Primary metabolites in mouse heart tissue from wild-type controls of the R92W troponin T cardiomyopathy model

Hearts were collected from control mice of the R92W cardiac troponin T model of hypertrophic cardiomyopathy. They were excised while still beating and frozen within 15 seconds. The method, gas chromatography–time-of-flight mass spectrometry of derivatized extracts, covers amino acids, organic acids, sugars, nucleosides and free fatty acids.

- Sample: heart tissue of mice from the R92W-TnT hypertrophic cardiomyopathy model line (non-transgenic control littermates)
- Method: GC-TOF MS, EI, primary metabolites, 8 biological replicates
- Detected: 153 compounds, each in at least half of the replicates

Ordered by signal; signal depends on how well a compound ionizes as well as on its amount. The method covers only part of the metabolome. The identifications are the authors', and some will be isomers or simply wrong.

Pyroglutamic acid; Creatinine; Taurine; Lactic acid; Urea; Glutamic acid; Cholesterol; Aspartic acid; Alanine; Phosphate; Pyrophosphate; myo-Inositol; Glycerol; Nicotinamide; Glycine; Fumaric acid; Glucose; Serine; Inosine; Leucine; Valine; Malic acid; Methyl phosphate; Threonine.
Hypoxanthine; Isoleucine; Succinic acid; Methionine; Threonic acid; 3-Hydroxybutyric acid; Phenylalanine; Lauric acid; Tyrosine; IMP; Methylmalonic acid; Citric acid; Pyruvic acid; 1,5-Anhydroglucitol; Arachidonic acid; Uridine; Oleic acid; Maltose; Linoleic acid; MG 18:1; Adenosine; Squalene; Uracil; Glucose 1-phosphate.
Lysine; Glutamine; Ornithine; Proline; Dehydroascorbic acid; Adenine; Glycocyamine; Pantothenic acid; Glycerol 3-phosphate: found in 7 of 8; alpha-Tocopherol; 2,5-Dihydroxypyrazine; N-Acetylaspartic acid; 2-Hydroxyglutaric acid; Benzoic acid; Heptadecanoic acid; Arachidic acid; Aminomalonic acid; 5'-Methylthioadenosine; Arabitol; Lyxitol; Xylitol; Myristic acid; Phosphoethanolamine; Citrulline.
Hexose; MG 16:0; Glycolic acid; Benzyl alcohol; beta-Sitosterol; 2-Hydroxybutyric acid; Hexitol; 4-Hydroxybenzoic acid; Sorbitol; Glutathione; 2-Aminobutyric acid; Homoserine; Mannitol; Oxalic acid; Inositol monophosphate; Erythronic acid lactone; UDP-N-acetylglucosamine; Ribose; Behenic acid; Nonadecanoic acid; Trans-4-hydroxyproline; 2-Hydroxyvaleric acid; Capric acid; Pseudouridine.
MG 18:0; Cellobiose; Glyceric acid; AMP; Glycerol-3-galactoside; Cysteine; Thymine; Ribitol; Methionine sulfoxide; Lyxose; Xanthine; Tryptophan; Putrescine; Dihydrocholesterol; Salicylaldehyde; 2-Oxoglutaric acid; Hexadecylglycerol; Xylonolactone; Pipecolic acid; Pentonic acid; Guanosine; Norepinephrine; Ribonic acid; Sucrose.
UDP-glucuronic acid; 5-Methoxytryptamine; beta-Alanine; Gondoic acid; Adipic acid; Tagatose; Maltotriose; Pinitol; Isohexonic acid; 3-Hydroxypalmitic acid; Fructose; Indole-3-lactic acid; Lactulose; Uric acid; Lignoceric acid; 4-Hydroxybutyric acid; Octadecylglycerol; Palmitoleic acid; 3,6-Anhydrogalactose; 1,2,4-Benzenetriol; Galacturonic acid; Lactose; Octadecanol; 2-Aminoadipic acid.
1,3-Dihydroxypyridine; Hippuric acid; 4-Hydroxyphenyllactic acid; 4-Hydroxyhippuric acid; Ascorbic acid; N-Acetylhexosamine; Pyrogallol; Glucose 6-phosphate; Hexose phosphate.

The most abundant signals include taurine, lactate, glutamate, aspartate and alanine, which are typical of heart muscle, and urea. Pyroglutamic acid is partly an artifact of glutamine and glutamate cyclizing during derivatization, and some creatinine may come from creatine in the same way.